**Dmel\CG8353 (Cytidine deaminase) in Drosophila melanogaster**

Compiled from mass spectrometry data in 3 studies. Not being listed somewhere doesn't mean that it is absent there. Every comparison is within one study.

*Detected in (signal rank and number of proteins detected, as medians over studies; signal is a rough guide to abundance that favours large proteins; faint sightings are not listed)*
* prepupa — rank 4200 of 6900 (1 study)
* testis — rank 3900 of 5700 (1 study)

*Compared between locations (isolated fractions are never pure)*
* Drosophila melanogaster | jump muscle vs flight muscle | 4.1-fold higher (n=2)